# YPI1 (Type 1 phosphatases regulator YPI1), Saccharomyces cerevisiae [P43587]

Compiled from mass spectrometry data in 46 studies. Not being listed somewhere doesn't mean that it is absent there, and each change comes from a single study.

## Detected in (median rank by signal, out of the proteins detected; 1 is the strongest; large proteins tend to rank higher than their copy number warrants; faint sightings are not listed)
colonies: #1100 of 2500 (1 study)
cultured cells: #1700 of 3700 (38 studies, middle half 1500 to 2200)
meiotic cells: #1700 of 2600 (1 study)

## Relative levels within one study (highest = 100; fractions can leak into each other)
fractions of cultured cells: 50 kDa filter retentate 100, 30 kDa filter retentate 50, 100 kDa filter retentate 49

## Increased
wild-type Saccharomyces cerevisiae cells grown in SCD medium | tunicamycin (4 h) vs untreated | 1.7-fold (n=4)
soluble fraction of Saccharomyces cerevisiae cultures | 37 °C for 30 min then recovery at 25 °C vs 25 °C | 1.9-fold (n=3)
soluble fraction of Saccharomyces cerevisiae cultures | 42 °C for 30 min then recovery at 25 °C vs 25 °C | 1.6-fold (n=3)
clarified lysate of Saccharomyces cerevisiae BY4742 cells from log-phase culture | desiccated and rehydrated soluble fraction vs total lysate | 1.6-fold (n=3)
whole-cell homogenate of Saccharomyces cerevisiae (strain SSY122) cells grown in SCD medium | 8 mM DTT (2 h) vs untreated | 1.8-fold (n=3)
mitochondria isolated from Saccharomyces cerevisiae YPH499 cells | 37 °C vs 23 °C in wild type | 3-fold (n=4)

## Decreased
wild-type Saccharomyces cerevisiae cells grown in SCD medium | rpn4 deletion vs wild type, both untreated | 1.6-fold (n=4)
Saccharomyces cerevisiae cells | 2 h recovery vs YPE growth, wild type | 1.6-fold (n=3)

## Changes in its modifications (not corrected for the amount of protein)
S131 phosphorylation (P43587): Saccharomyces cerevisiae cells grown in SD medium | 8 days of starvation vs exponential growth, both untreated | 8.6-fold higher (n=3)
S133 phosphorylation (P43587): Saccharomyces cerevisiae cells grown in SD medium | 8 days of starvation vs exponential growth, both untreated | 4.6-fold higher (n=3)
S22 phosphorylation (P43587): Saccharomyces cerevisiae BY4741 cells | starvation vs exponential growth | 1.9-fold higher (n=2)